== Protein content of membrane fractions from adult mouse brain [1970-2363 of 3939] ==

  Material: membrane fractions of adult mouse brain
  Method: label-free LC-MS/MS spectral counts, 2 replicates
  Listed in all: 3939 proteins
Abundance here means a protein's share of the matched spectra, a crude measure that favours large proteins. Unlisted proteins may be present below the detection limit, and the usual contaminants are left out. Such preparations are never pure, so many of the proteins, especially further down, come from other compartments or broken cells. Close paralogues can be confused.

RAB5B (Ras-related protein Rab-5B): 110 ppm; Glo1 (Lactoylglutathione lyase): 110 ppm; Atp6v1d (V-type proton ATPase subunit D): 110 ppm; Dhcr7 (7-dehydrocholesterol reductase): 110 ppm; Eif2s3x (Eukaryotic translation initiation factor 2 subunit 3, X-linked): 110 ppm; Bcar1 (Breast cancer anti-estrogen resistance protein 1): 110 ppm; Psmd13 (26S proteasome non-ATPase regulatory subunit 13): 110 ppm; Galnt2 (Polypeptide N-acetylgalactosaminyltransferase 2): 110 ppm; Nampt (Nicotinamide phosphoribosyltransferase): 110 ppm; Ptprt (Receptor-type tyrosine-protein phosphatase T): 110 ppm; Map6d1 (MAP6 domain-containing protein 1): 110 ppm; Gabra4 (Gamma-aminobutyric acid receptor subunit alpha-4): 110 ppm; Dap3 (Small ribosomal subunit protein mS29): 110 ppm; Slc14a1 (Urea transporter 1): 110 ppm; Nt5e (5'-nucleotidase): 110 ppm; Snx16 (Sorting nexin-16): 110 ppm; Kdsr (3-ketodihydrosphingosine reductase): 110 ppm; GLTP (Glycolipid transfer protein): 110 ppm; Nhsl2 (NHS-like protein 2): 110 ppm; Ric8a (Chaperone Ric-8A): 110 ppm; PSMA6 (Proteasome subunit alpha type-6): 110 ppm; Ech1 (Delta(3,5)-Delta(2,4)-dienoyl-CoA isomerase, mitochondrial): 110 ppm.
Tmod1 (Tropomodulin-1): 110 ppm; Hm13 (Signal peptide peptidase): 110 ppm; Ufsp2 (Ufm1-specific protease 2): 110 ppm; Pcsk1n (ProSAAS): 110 ppm; PSMC1 (26S proteasome regulatory subunit 4): 110 ppm; Dpp3 (Dipeptidyl peptidase 3): 110 ppm; Flad1 (FAD synthase): 110 ppm; Ano6 (Anoctamin-6): 110 ppm; Slc25a40 (Mitochondrial glutathione transporter SLC25A40): 110 ppm; Tmem43 (Transmembrane protein 43): 110 ppm; Mindy2 (Ubiquitin carboxyl-terminal hydrolase MINDY-2): 110 ppm; St13 (Hsc70-interacting protein): 110 ppm; Xpo1 (Exportin-1): 110 ppm; Stim2 (Stromal interaction molecule 2): 110 ppm; Mapre1 (Microtubule-associated protein RP/EB family member 1): 110 ppm; Olfm3 (Noelin-3): 110 ppm; Kiaa0513 (Uncharacterized protein KIAA0513): 110 ppm; Grin2d (Glutamate receptor ionotropic, NMDA 2D): 110 ppm; Phldb1 (Pleckstrin homology-like domain family B member 1): 110 ppm; Cox7a2 (Cytochrome c oxidase subunit 7A2, mitochondrial): 110 ppm; Ipo9 (Importin-9): 110 ppm; Syngr3 (Synaptogyrin-3): 110 ppm.
Dao (D-amino-acid oxidase): 110 ppm; Gpx1 (Glutathione peroxidase 1): 110 ppm; Ptbp2 (Polypyrimidine tract-binding protein 2): 110 ppm; Washc5 (WASH complex subunit 5): 110 ppm; Dmwd (Dystrophia myotonica WD repeat-containing protein): 110 ppm; Jakmip3 (Janus kinase and microtubule-interacting protein 3): 110 ppm; Snx6 (Sorting nexin-6): 110 ppm; RRAS2 (Ras-related protein R-Ras2): 110 ppm; Ppp2r5c (Serine/threonine-protein phosphatase 2A 56 kDa regulatory subunit gamma isoform): 110 ppm; Adss1 (Adenylosuccinate synthetase isozyme 1): 100 ppm; Atxn2l (Ataxin-2-like protein): 100 ppm; RPL34 (Large ribosomal subunit protein eL34): 100 ppm; Cux1 (Protein CASP): 100 ppm; Habp4 (Intracellular hyaluronan-binding protein 4): 100 ppm; Fut8 (Alpha-(1,6)-fucosyltransferase): 100 ppm; Unc5c (Netrin receptor UNC5C): 100 ppm; Rdh11 (Retinol dehydrogenase 11): 100 ppm; Pdk1 ([Pyruvate dehydrogenase (acetyl-transferring)] kinase isozyme 1, mitochondrial): 100 ppm; Ptrh2 (Peptidyl-tRNA hydrolase 2, mitochondrial): 100 ppm; Tst (Thiosulfate sulfurtransferase): 100 ppm; Vps53 (Vacuolar protein sorting-associated protein 53 homolog): 100 ppm; Mrps27 (Small ribosomal subunit protein mS27): 100 ppm.
Pbxip1 (Pre-B-cell leukemia transcription factor-interacting protein 1): 100 ppm; EIF5A (Eukaryotic translation initiation factor 5A-1): 100 ppm; Rplp2 (Large ribosomal subunit protein P2): 100 ppm; Acot13 (Acyl-coenzyme A thioesterase 13): 100 ppm; Pacsin3 (Protein kinase C and casein kinase II substrate protein 3): 100 ppm; Acot2 (Acyl-coenzyme A thioesterase 2, mitochondrial): 100 ppm; Fam234a (Protein FAM234A): 100 ppm; Pfn1 (Profilin-1): 100 ppm; Pgrmc2 (Membrane-associated progesterone receptor component 2): 100 ppm; Psmb1 (Proteasome subunit beta type-1): 100 ppm; Mgrn1 (E3 ubiquitin-protein ligase MGRN1): 100 ppm; Lman1 (Protein ERGIC-53): 100 ppm; Tppp3 (Tubulin polymerization-promoting protein family member 3): 100 ppm; Rmnd1 (Required for meiotic nuclear division protein 1 homolog): 100 ppm; Rabep1 (Rab GTPase-binding effector protein 1): 100 ppm; PSMC2 (26S proteasome regulatory subunit 7): 100 ppm; B3gat3 (Galactosylgalactosylxylosylprotein 3-beta-glucuronosyltransferase 3): 100 ppm; Eif2s1 (Eukaryotic translation initiation factor 2 subunit 1): 100 ppm; Kcnip4 (Kv channel-interacting protein 4): 100 ppm; Larp1 (La-related protein 1): 100 ppm; Tmem163 (Transmembrane protein 163): 100 ppm; H2ac18 (Histone H2A type 2-A): 100 ppm.
Hexa (Beta-hexosaminidase subunit alpha): 100 ppm; Rmc1 (Regulator of MON1-CCZ1 complex): 100 ppm; Mtss2 (Protein MTSS 2): 100 ppm; Gpc4 (Glypican-4): 100 ppm; Pak5 (Serine/threonine-protein kinase PAK 5): 100 ppm; Abcb1a (ATP-dependent translocase ABCB1): 100 ppm; Klc2 (Kinesin light chain 2): 100 ppm; IST1 (IST1 homolog): 100 ppm; Ptpn5 (Tyrosine-protein phosphatase non-receptor type 5): 100 ppm; Ppm1e (Protein phosphatase 1E): 100 ppm; Map2k4 (Dual specificity mitogen-activated protein kinase kinase 4): 100 ppm; Spart (Spartin): 100 ppm; Pacsin2 (Protein kinase C and casein kinase substrate in neurons protein 2): 100 ppm; Slc43a2 (Large neutral amino acids transporter small subunit 4): 100 ppm; Far1 (Fatty acyl-CoA reductase 1): 100 ppm; Slc7a5 (Large neutral amino acids transporter small subunit 1): 100 ppm; Slc22a4 (Solute carrier family 22 member 4): 100 ppm; ARPC4 (Actin-related protein 2/3 complex subunit 4): 100 ppm; Diaph2 (Protein diaphanous homolog 2): 100 ppm; Bcas3 (BCAS3 microtubule associated cell migration factor): 100 ppm; Trim9 (E3 ubiquitin-protein ligase TRIM9): 100 ppm; Htra2 (Serine protease HTRA2, mitochondrial): 100 ppm.
Synj2bp (Synaptojanin-2-binding protein): 100 ppm; Slitrk1 (SLIT and NTRK-like protein 1): 100 ppm; Gpaa1 (GPI-anchor transamidase component GPAA1): 100 ppm; Prkar1b (cAMP-dependent protein kinase type I-beta regulatory subunit): 100 ppm; Grik5 (Glutamate receptor ionotropic, kainate 5): 100 ppm; Cadps2 (Calcium-dependent secretion activator 2): 100 ppm; Impa1 (Inositol monophosphatase 1): 100 ppm; Twf1 (Twinfilin-1): 100 ppm; Agfg1 (Arf-GAP domain and FG repeat-containing protein 1): 100 ppm; Cab39 (Calcium-binding protein 39): 100 ppm; H3-5/H3-3a (Histone H3.3C): 100 ppm; Pcdh19 (Protocadherin-19): 100 ppm; Lrrc4c (Leucine-rich repeat-containing protein 4C): 100 ppm; Tyro3 (Tyrosine-protein kinase receptor TYRO3): 100 ppm; Cacybp (Calcyclin-binding protein): 100 ppm; Vps41 (Vacuolar protein sorting-associated protein 41 homolog): 100 ppm; Scn3a (Sodium channel protein type 3 subunit alpha): 100 ppm; Rab27b (Ras-related protein Rab-27B): 100 ppm; Ahsa1 (Activator of 90 kDa heat shock protein ATPase homolog 1): 100 ppm; Ttyh2 (Protein tweety homolog 2): 100 ppm; NONO (Non-POU domain-containing octamer-binding protein): 100 ppm; Rad23b (UV excision repair protein RAD23 homolog B): 100 ppm.
Pls1 (Plastin-1): 100 ppm; Lrrtm1 (Leucine-rich repeat transmembrane neuronal protein 1): 100 ppm; Hnrnpa1 (Heterogeneous nuclear ribonucleoprotein A1): 100 ppm; RPL22 (Large ribosomal subunit protein eL22): 96 ppm; Hsd17b8 ((3R)-3-hydroxyacyl-CoA dehydrogenase): 96 ppm; Actr1b (Beta-centractin): 96 ppm; Man1a2 (Mannosyl-oligosaccharide 1,2-alpha-mannosidase IB): 96 ppm; Dcakd (Dephospho-CoA kinase domain-containing protein): 96 ppm; Acss1 (Acetyl-coenzyme A synthetase 2-like, mitochondrial): 96 ppm; RTRAF (RNA transcription, translation and transport factor protein): 96 ppm; Calu (Calumenin): 96 ppm; Sdhc (Succinate dehydrogenase cytochrome b560 subunit, mitochondrial): 96 ppm; Ppif (Peptidyl-prolyl cis-trans isomerase F, mitochondrial): 96 ppm; Mrpl39 (Large ribosomal subunit protein mL39): 96 ppm; Tmem33 (Transmembrane protein 33): 96 ppm; Amfr (E3 ubiquitin-protein ligase AMFR): 96 ppm; Slc1a1 (Excitatory amino acid transporter 3): 96 ppm; Rab8b (Ras-related protein Rab-8B): 96 ppm; Vamp4 (Vesicle-associated membrane protein 4): 96 ppm; Agpat1 (1-acyl-sn-glycerol-3-phosphate acyltransferase alpha): 96 ppm; Lrfn1 (Leucine-rich repeat and fibronectin type III domain-containing protein 1): 96 ppm; Taok2 (Serine/threonine-protein kinase TAO2): 96 ppm.
Fxyd6 (FXYD domain-containing ion transport regulator 6): 95 ppm; NOVA1 (RNA-binding protein Nova-1): 95 ppm; GABARAPL2 (Gamma-aminobutyric acid receptor-associated protein-like 2): 95 ppm; Ppt1 (Palmitoyl-protein thioesterase 1): 95 ppm; Hnrnpab (Heterogeneous nuclear ribonucleoprotein A/B): 95 ppm; Nt5c3a (Cytosolic 5'-nucleotidase 3A): 95 ppm; Pip4k2c (Phosphatidylinositol 5-phosphate 4-kinase type-2 gamma): 95 ppm; Rptor (Regulatory-associated protein of mTOR): 95 ppm; RPS15A (Small ribosomal subunit protein uS8): 95 ppm; Adgrg1 (Adhesion G-protein coupled receptor G1): 95 ppm; Hmgcs1 (Hydroxymethylglutaryl-CoA synthase, cytoplasmic): 95 ppm; Supv3l1 (ATP-dependent RNA helicase SUPV3L1, mitochondrial): 95 ppm; Prkcd (Protein kinase C delta type): 95 ppm; Pex1 (Peroxisomal ATPase PEX1): 95 ppm; Fgfr3 (Fibroblast growth factor receptor 3): 95 ppm; Ahcy (Adenosylhomocysteinase): 95 ppm; Lrfn4 (Leucine-rich repeat and fibronectin type-III domain-containing protein 4): 95 ppm; Htra1 (Serine protease HTRA1): 95 ppm; Arfgap2 (ADP-ribosylation factor GTPase-activating protein 2): 95 ppm; Hagh (Hydroxyacylglutathione hydrolase, mitochondrial): 95 ppm; Ctbp1 (C-terminal-binding protein 1): 95 ppm; Psma1 (Proteasome subunit alpha type-1): 95 ppm.
Ak2 (Adenylate kinase 2, mitochondrial): 95 ppm; Rp2 (Protein XRP2): 95 ppm; Slc25a15 (Mitochondrial ornithine transporter 1): 95 ppm; Eif3l (Eukaryotic translation initiation factor 3 subunit L): 95 ppm; Pde8b (High affinity cAMP-specific and IBMX-insensitive 3',5'-cyclic phosphodiesterase 8B): 95 ppm; RPSA (Small ribosomal subunit protein uS2): 95 ppm; SURF4 (Surfeit locus protein 4): 95 ppm; Lrrc8b (Volume-regulated anion channel subunit LRRC8B): 95 ppm; Zw10 (Centromere/kinetochore protein zw10 homolog): 95 ppm; Prrc2c (Protein PRRC2C): 95 ppm; Ccdc51 (Mitochondrial potassium channel): 95 ppm; Stk39 (STE20/SPS1-related proline-alanine-rich protein kinase): 95 ppm; Prkaa1 (5'-AMP-activated protein kinase catalytic subunit alpha-1): 95 ppm; Pon2 (Serum paraoxonase/arylesterase 2): 95 ppm; Tgoln1 (Trans-Golgi network integral membrane protein 1): 95 ppm; Spr (Sepiapterin reductase): 95 ppm; Slc7a2 (Cationic amino acid transporter 2): 95 ppm; Prickle2 (Prickle-like protein 2): 95 ppm; Cdc37 (Hsp90 co-chaperone Cdc37): 95 ppm; Scn1b (Sodium channel regulatory subunit beta-1): 95 ppm; Faim2 (Protein lifeguard 2): 95 ppm; Efnb3 (Ephrin-B3): 95 ppm.
Lzts1 (Leucine zipper putative tumor suppressor 1): 95 ppm; Rgs7bp (Regulator of G-protein signaling 7-binding protein): 94 ppm; Cul2 (Cullin-2): 94 ppm; Ntng2 (Netrin-G2): 94 ppm; Inpp5f (Phosphatidylinositide phosphatase SAC2): 94 ppm; Cpne1 (Copine-1): 94 ppm; CSNK1A1 (Casein kinase I isoform alpha): 94 ppm; Zdhhc5 (Palmitoyltransferase ZDHHC5): 94 ppm; Rap2a (Ras-related protein Rap-2a): 94 ppm; Kcnj3 (G protein-activated inward rectifier potassium channel 1): 94 ppm; Rab23 (Ras-related protein Rab-23): 94 ppm; Bri3bp (BRI3-binding protein): 94 ppm; RPS18 (Small ribosomal subunit protein uS13): 94 ppm; Rgs17 (Regulator of G-protein signaling 17): 94 ppm; Q8C3W1 (Uncharacterized protein C1orf198 homolog): 94 ppm; Tusc3 (Dolichyl-diphosphooligosaccharide--protein glycosyltransferase subunit TUSC3): 94 ppm; Dhx29 (ATP-dependent RNA helicase DHX29): 94 ppm; Asic1 (Acid-sensing ion channel 1): 94 ppm; Pycr3 (Pyrroline-5-carboxylate reductase 3): 94 ppm; Abcc1 (Multidrug resistance-associated protein 1): 94 ppm; Mars2 (Methionine--tRNA ligase, mitochondrial): 94 ppm; Fbxo2 (F-box only protein 2): 94 ppm.
Prpsap1 (Phosphoribosyl pyrophosphate synthase-associated protein 1): 94 ppm; Atxn2 (Ataxin-2): 94 ppm; RAP1A (Ras-related protein Rap-1A): 94 ppm; Slitrk5 (SLIT and NTRK-like protein 5): 94 ppm; Dctn3 (Dynactin subunit 3): 94 ppm; Slc39a7 (Zinc transporter SLC39A7): 94 ppm; Eps8 (Epidermal growth factor receptor kinase substrate 8): 94 ppm; Dock11 (Dedicator of cytokinesis protein 11): 94 ppm; Lmbrd2 (G-protein coupled receptor-associated protein LMBRD2): 94 ppm; Cdc42ep4 (Cdc42 effector protein 4): 94 ppm; Kbtbd11 (Kelch repeat and BTB domain-containing protein 11): 94 ppm; AP2S1 (AP-2 complex subunit sigma): 94 ppm; Myef2 (Myelin expression factor 2): 93 ppm; Pacs2 (Phosphofurin acidic cluster sorting protein 2): 93 ppm; Plin3 (Perilipin-3): 93 ppm; Ppp1r16b (Protein phosphatase 1 regulatory inhibitor subunit 16B): 93 ppm; Slc8a3 (Sodium/calcium exchanger 3): 93 ppm; Csnk1d (Casein kinase I isoform delta): 93 ppm; Prph (Peripherin): 92 ppm; Plaa (Phospholipase A-2-activating protein): 89 ppm; Uqcc1 (Ubiquinol-cytochrome c reductase complex assembly factor 1): 89 ppm; Qrsl1 (Glutamyl-tRNA(Gln) amidotransferase subunit A, mitochondrial): 89 ppm.
Suclg2 (Succinate--CoA ligase [GDP-forming] subunit beta, mitochondrial): 89 ppm; Necab2 (N-terminal EF-hand calcium-binding protein 2): 89 ppm; Sdc3 (Syndecan-3): 89 ppm; RPL36A (Large ribosomal subunit protein eL42): 89 ppm; Acad8 (Isobutyryl-CoA dehydrogenase, mitochondrial): 89 ppm; Eci1 (Enoyl-CoA delta isomerase 1, mitochondrial): 89 ppm; Rtn4ip1 (NAD(P)H oxidoreductase RTN4IP1, mitochondrial): 89 ppm; Spryd7 (SPRY domain-containing protein 7): 89 ppm; Nell2 (Protein kinase C-binding protein NELL2): 89 ppm; Fam98b (Protein FAM98B): 89 ppm; Cops7a (COP9 signalosome complex subunit 7a): 89 ppm; Wdr13 (WD repeat-containing protein 13): 89 ppm; Rab24 (Ras-related protein Rab-24): 89 ppm; Gba1 (Lysosomal acid glucosylceramidase): 89 ppm; Rab4a (Ras-related protein Rab-4A): 89 ppm; Prdx4 (Peroxiredoxin-4): 89 ppm; Amer2 (APC membrane recruitment protein 2): 89 ppm; Atp6v0a2 (V-type proton ATPase 116 kDa subunit a 2): 89 ppm; Akr7a2 (Aflatoxin B1 aldehyde reductase member 2): 89 ppm; Usp30 (Ubiquitin carboxyl-terminal hydrolase 30): 89 ppm; Adpgk (ADP-dependent glucokinase): 88 ppm; Gripap1 (GRIP1-associated protein 1): 88 ppm.
Coq6 (Ubiquinone biosynthesis monooxygenase COQ6, mitochondrial): 88 ppm; Fmr1 (Fragile X messenger ribonucleoprotein 1): 88 ppm; Cc2d1a (Coiled-coil and C2 domain-containing protein 1A): 88 ppm; Pla2g7 (Platelet-activating factor acetylhydrolase): 88 ppm; Fam177a1 (Protein FAM177A1): 88 ppm; Gapvd1 (GTPase-activating protein and VPS9 domain-containing protein 1): 88 ppm; Wwp2 (NEDD4-like E3 ubiquitin-protein ligase WWP2): 88 ppm; Rgs9 (Regulator of G-protein signaling 9): 88 ppm; Ranbp6 (Ran-binding protein 6): 88 ppm; Syt11 (Synaptotagmin-11): 88 ppm; PSMA5 (Proteasome subunit alpha type-5): 88 ppm; Pam (Peptidyl-glycine alpha-amidating monooxygenase): 88 ppm; B4galnt1 (Beta-1,4 N-acetylgalactosaminyltransferase 1): 88 ppm; Jph3 (Junctophilin-3): 88 ppm; Hdac11 (Histone deacetylase 11): 88 ppm; Crk (Adapter molecule crk): 88 ppm; Pea15 (Astrocytic phosphoprotein PEA-15): 88 ppm; Diras2 (GTP-binding protein Di-Ras2): 88 ppm; Isoc2a (Isochorismatase domain-containing protein 2A): 88 ppm; Emc3 (ER membrane protein complex subunit 3): 88 ppm; Coq8a (Atypical kinase COQ8A, mitochondrial): 88 ppm; RPS10 (Small ribosomal subunit protein eS10): 88 ppm.
Syt13 (Synaptotagmin-13): 88 ppm; Fads1 (Acyl-CoA (8-3)-desaturase): 88 ppm; Galnt16 (Polypeptide N-acetylgalactosaminyltransferase 16): 88 ppm; Ccdc22 (Coiled-coil domain-containing protein 22): 88 ppm; Esd (S-formylglutathione hydrolase): 88 ppm; Ergic1 (Endoplasmic reticulum-Golgi intermediate compartment protein 1): 88 ppm; Akr1b1 (Aldo-keto reductase family 1 member B1): 88 ppm; FBXL20 (F-box/LRR-repeat protein 20): 88 ppm; Dusp3 (Dual specificity protein phosphatase 3): 88 ppm; Phactr1 (Phosphatase and actin regulator 1): 88 ppm; Cdh6 (Cadherin-6): 88 ppm; Gmps (GMP synthase [glutamine-hydrolyzing]): 88 ppm; Lrrtm4 (Leucine-rich repeat transmembrane neuronal protein 4): 88 ppm; Slc13a5 (Na(+)/citrate cotransporter): 88 ppm; Aplp1 (Amyloid beta precursor like protein 1): 88 ppm; Myorg (Myogenesis-regulating glycosidase): 88 ppm; Smpdl3b (Acid sphingomyelinase-like phosphodiesterase 3b): 88 ppm; Pdxp (Chronophin): 88 ppm; Mtif2 (Translation initiation factor IF-2, mitochondrial): 88 ppm; Drg1 (Developmentally-regulated GTP-binding protein 1): 88 ppm; RPL11 (Large ribosomal subunit protein uL5): 88 ppm; Pcmt1 (Protein-L-isoaspartate(D-aspartate) O-methyltransferase): 88 ppm.
Cltb (Clathrin light chain B): 88 ppm; Spcs2 (Signal peptidase complex subunit 2): 88 ppm; RPL23 (Large ribosomal subunit protein uL14): 88 ppm; Tom1 (Target of Myb1 membrane trafficking protein): 88 ppm; Dpm1 (Dolichol-phosphate mannosyltransferase subunit 1): 88 ppm; Gde1 (Glycerophosphodiester phosphodiesterase 1): 87 ppm; Csmd3 (CUB and sushi domain-containing protein 3): 87 ppm; Dner (Delta and Notch-like epidermal growth factor-related receptor): 87 ppm; Rabggta (Geranylgeranyl transferase type-2 subunit alpha): 87 ppm; Fkbp3 (Peptidyl-prolyl cis-trans isomerase FKBP3): 87 ppm; Ptdss2 (Phosphatidylserine synthase 2): 87 ppm; Lgi4 (Leucine-rich repeat LGI family member 4): 87 ppm; Asap2 (Arf-GAP with SH3 domain, ANK repeat and PH domain-containing protein 2): 87 ppm; Araf (Serine/threonine-protein kinase A-Raf): 87 ppm; Apba1 (Amyloid-beta A4 precursor protein-binding family A member 1): 87 ppm; Fnbp1l (Formin-binding protein 1-like): 87 ppm; Psd2 (PH and SEC7 domain-containing protein 2): 87 ppm; Kcnab1 (Voltage-gated potassium channel subunit beta-1): 87 ppm; Sorcs1 (VPS10 domain-containing receptor SorCS1): 87 ppm; Lzts3 (Leucine zipper putative tumor suppressor 3): 86 ppm; Nit2 (Omega-amidase NIT2): 82 ppm; Bpnt2 (Golgi-resident adenosine 3',5'-bisphosphate 3'-phosphatase): 82 ppm.
Tfam (Transcription factor A, mitochondrial): 82 ppm; Kcnj16 (Inward rectifier potassium channel 16): 82 ppm; Gart (Trifunctional purine biosynthetic protein adenosine-3): 82 ppm; Tomm20 (Mitochondrial import receptor subunit TOM20 homolog): 82 ppm; Hook3 (Protein Hook homolog 3): 82 ppm; Pin1 (Peptidyl-prolyl cis-trans isomerase NIMA-interacting 1): 82 ppm; Hcn4 (Potassium/sodium hyperpolarization-activated cyclic nucleotide-gated channel 4): 82 ppm; Clptm1l (Lipid scramblase CLPTM1L): 82 ppm; Zdhhc17 (Palmitoyltransferase ZDHHC17): 82 ppm; Usp19 (Ubiquitin carboxyl-terminal hydrolase 19): 82 ppm; STUB1 (E3 ubiquitin-protein ligase CHIP): 82 ppm; Tpt1 (Translationally-controlled tumor protein): 82 ppm; Timm10b (Mitochondrial import inner membrane translocase subunit Tim10 B): 82 ppm; Slc7a11 (Cystine/glutamate transporter): 82 ppm; Amigo1 (Amphoterin-induced protein 1): 82 ppm; Acp6 (Lysophosphatidic acid phosphatase type 6): 82 ppm; Ryr3 (Ryanodine receptor 3): 82 ppm; Gjc2 (Gap junction gamma-2 protein): 82 ppm; Gss (Glutathione synthetase): 82 ppm; PPP3R1 (Calcineurin subunit B type 1): 82 ppm; Erlec1 (Endoplasmic reticulum lectin 1): 82 ppm; Cbr4 (3-oxoacyl-[acyl-carrier-protein] reductase): 82 ppm.
Ankfy1 (Rabankyrin-5): 82 ppm; Rps6ka1 (Ribosomal protein S6 kinase alpha-1): 82 ppm; MLF2 (Myeloid leukemia factor 2): 82 ppm; Pafah1b2 (Platelet-activating factor acetylhydrolase IB subunit alpha2): 82 ppm; Psmb5 (Proteasome subunit beta type-5): 82 ppm; Epha6 (Ephrin type-A receptor 6): 82 ppm; Mrpl12 (Large ribosomal subunit protein bL12m): 81 ppm; Mrps9 (Small ribosomal subunit protein uS9m): 81 ppm; Akap1 (A-kinase anchor protein 1, mitochondrial): 81 ppm; Mest (Mesoderm-specific transcript protein): 81 ppm; Coasy (Bifunctional coenzyme A synthase): 81 ppm; Atp5f1d (ATP synthase F(1) complex subunit delta, mitochondrial): 81 ppm; Mrpl4 (Large ribosomal subunit protein uL4m): 81 ppm; Serac1 (Protein SERAC1): 81 ppm; Pnkd (Probable thioesterase PNKD): 81 ppm; Trappc6b (Trafficking protein particle complex subunit 6B): 81 ppm; Lpcat1 (Lysophosphatidylcholine acyltransferase 1): 81 ppm; NDUFAB1 (Acyl carrier protein, mitochondrial): 81 ppm; Dnpep (Aspartyl aminopeptidase): 81 ppm; COPS2 (COP9 signalosome complex subunit 2): 81 ppm; Camlg (Guided entry of tail-anchored proteins factor CAMLG): 81 ppm; Abcg1 (ATP-binding cassette sub-family G member 1): 81 ppm.
FKBP2 (Peptidyl-prolyl cis-trans isomerase FKBP2): 81 ppm; Ghitm (Growth hormone-inducible transmembrane protein): 81 ppm; Tmem266 (Transmembrane protein 266): 81 ppm; Lynx1 (Ly-6/neurotoxin-like protein 1): 81 ppm; Sgsm1 (Small G protein signaling modulator 1): 81 ppm; Nrbp2 (Nuclear receptor-binding protein 2): 81 ppm; Psmd5 (26S proteasome non-ATPase regulatory subunit 5): 81 ppm; Hprt1 (Hypoxanthine-guanine phosphoribosyltransferase): 81 ppm; Gabrb1 (Gamma-aminobutyric acid receptor subunit beta-1): 81 ppm; Enpp1 (Ectonucleotide pyrophosphatase/phosphodiesterase family member 1): 81 ppm; Rictor (Rapamycin-insensitive companion of mTOR): 81 ppm; Mfsd4a (Major facilitator superfamily domain-containing protein 4A): 81 ppm; Alpl (Alkaline phosphatase, tissue-nonspecific isozyme): 81 ppm; Opa3 (Optic atrophy 3 protein homolog): 81 ppm; Tmem35a (Novel acetylcholine receptor chaperone): 81 ppm; Tmeff1 (Tomoregulin-1): 81 ppm; Rpl35a (Large ribosomal subunit protein eL33): 81 ppm; Cyth2 (Cytohesin-2): 81 ppm; Copb2 (Coatomer subunit beta'): 81 ppm; ACAP2 (Arf-GAP with coiled-coil, ANK repeat and PH domain-containing protein 2): 81 ppm.